## Predicted gene, 18336 (Gm18336), Mus musculus

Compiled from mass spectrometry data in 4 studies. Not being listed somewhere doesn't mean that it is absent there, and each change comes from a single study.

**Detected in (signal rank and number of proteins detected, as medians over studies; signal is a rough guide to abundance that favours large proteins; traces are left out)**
* testis — #2700 of 8900 (2 studies, 2500 to 2900)
* CGR8 cells — #2900 of 6000 (1 study)

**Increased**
* postnatal day 5 vs day 2, in oocytes isolated from mouse ovaries: 1.9x (n=6)

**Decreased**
* postnatal day 15 vs day 10, in oocytes isolated from mouse ovaries: 1.6x (n=6)